Title: Small-molecule content of wild-type Escherichia coli K-12 MG1655 cells grown on glucose minimal medium

Wild-type Escherichia coli K-12 MG1655 was grown in M9 minimal medium with glucose to late exponential phase and rapidly harvested. Cell pellets were extracted and analysed by untargeted gas chromatography–mass spectrometry after chemical derivatization. This method mainly captures small polar metabolites such as amino acids, organic acids, sugars and sugar phosphates, plus some free fatty acids.

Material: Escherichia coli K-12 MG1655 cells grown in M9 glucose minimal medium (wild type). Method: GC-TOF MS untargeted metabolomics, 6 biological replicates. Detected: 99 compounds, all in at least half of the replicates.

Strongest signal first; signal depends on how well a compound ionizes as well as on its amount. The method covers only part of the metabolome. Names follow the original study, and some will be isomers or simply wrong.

Putrescine; Glutamic acid; Phosphate; Pyrophosphate; Pyroglutamic acid; N-Carbamoylaspartic acid; Alanine; Orotic acid; Glucose; N-Acetylaspartic acid; Glutamine; Succinic acid; Cysteinylglycine; 3-Phosphoglyceric acid; AMP; Valine; Glycine; Palmitic acid; Proline; Lauric acid; Aspartic acid; Sarcosine; Lysine.
Norvaline; Mannose 6-phosphate; Malic acid; Pelargonic acid; Glucose 6-phosphate; Serine; Spermidine; Thymine; Tyrosine; N-Methylalanine; Glucose 1-phosphate; Fumaric acid; Uridine 5'-monophosphate; Lactic acid; Hypoxanthine; Threonine; Hydroxycarbamic acid; Leucine; Glycerol 3-phosphate; Pyruvic acid; Isoleucine; 2,5-Dihydroxypyrazine; Citric acid.
Phosphoserine; TMP; 2-Hydroxybutyric acid; Phosphoenolpyruvic acid; 1,3-Propanediol; Adenine; Phosphoethanolamine; Maltose; O-Succinylhomoserine; Norleucine; IMP; Phenylalanine; Fructose 6-phosphate; Uracil; Nicotinamide; Tryptophan; Arachidic acid; Heptadecanoic acid; Myristic acid; Glyceric acid; Methionine; Hexose 6-phosphate; Xanthine.
UDP-N-acetylglucosamine; Glycolic acid; Capric acid; Octanol; Bisphosphoglyceric acid; Ribose 5-phosphate; Mannose; Ribose; 2,6-Diaminopimelic acid; 2-Isopropylmalic acid; 2-Hydroxyglutaric acid; Mannitol; Trehalose; 2-Oxoglutaric acid; Guanine; N-Acetylglutamic acid; 3-Hydroxymyristic acid; Fructose 1,6-bisphosphate; 5'-Methylthioadenosine; Sulfuric acid; 4-Hydroxybenzoic acid; 3-Hydroxypalmitic acid; Asparagine.
Fructose; Octadecanol; Pantothenic acid; Isomaltose; Oleic acid; Palmitoleic acid; Oxalic acid.

Putrescine and glutamate lead the list, which fits their known role as major cytoplasmic solutes in E. coli. Inorganic phosphate and pyrophosphate rank high partly because derivatization and in-source breakdown of phosphorylated metabolites release them. Pyroglutamic acid can form from glutamine and glutamate during derivatization, so its level does not reflect the cell alone.